# Phosphosite changes in human BE(2)-C neuroblastoma cells after 24 h MitoQ plus diphenyleneiodonium

MYCN-amplified BE(2)-C neuroblastoma cells were treated for 24 hours with a combination of mitoquinone (MitoQ) and diphenyleneiodonium (DPI), each at half its IC50, or with vehicle, and their TiO2-enriched phosphopeptides were compared. MitoQ is a mitochondria-targeted antioxidant. DPI inhibits flavoenzymes, including mitochondrial complex I, and the pairing was chosen because the two drugs act synergistically against these cells.

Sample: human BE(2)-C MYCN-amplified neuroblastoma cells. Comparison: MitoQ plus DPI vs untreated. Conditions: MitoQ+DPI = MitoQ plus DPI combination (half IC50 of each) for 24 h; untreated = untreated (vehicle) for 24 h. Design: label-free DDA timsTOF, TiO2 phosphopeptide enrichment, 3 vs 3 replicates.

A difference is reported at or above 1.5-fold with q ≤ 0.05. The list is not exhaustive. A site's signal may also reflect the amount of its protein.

Of 1191 phosphorylation sites tested, none was higher and 2 lower in “MitoQ+DPI” than in “untreated”.

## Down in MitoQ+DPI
* DDX21 S71 [Q9NR30] — 6.7x, 3/3 agree
* HMGA1 T53 [P17096] — 3.7x, 3/3 agree

Two sites pass as changed, and both fall: the nucleolar helicase DDX21 at S71 and HMGA1 at T53.